Bordetella pertussis BP0442 – Metallo-beta-lactamase family protein [Q7VSH8]

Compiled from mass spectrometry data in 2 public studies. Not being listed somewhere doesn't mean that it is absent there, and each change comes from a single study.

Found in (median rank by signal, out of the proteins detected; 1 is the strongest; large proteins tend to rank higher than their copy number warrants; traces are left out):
• cultured cells — rank 1600 of 2300 (1 study)

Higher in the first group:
• Bordetella pertussis Tohama I cultured in Steiner-Scholte medium; hfq deletion vs wild type, both in iron-replete medium: quantified only in hfq mutant iron-replete (n=4)
• Bordetella pertussis Tohama I cells grown in Stainer-Scholte medium; 50 mM MgSO4 modulating conditions vs non-modulating conditions, in wild type: 2.6-fold (n=5)

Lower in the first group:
• Bordetella pertussis Tohama I cultured in Steiner-Scholte medium; iron-depleted vs iron-replete medium, hfq mutant: quantified only in hfq mutant iron-replete (n=4)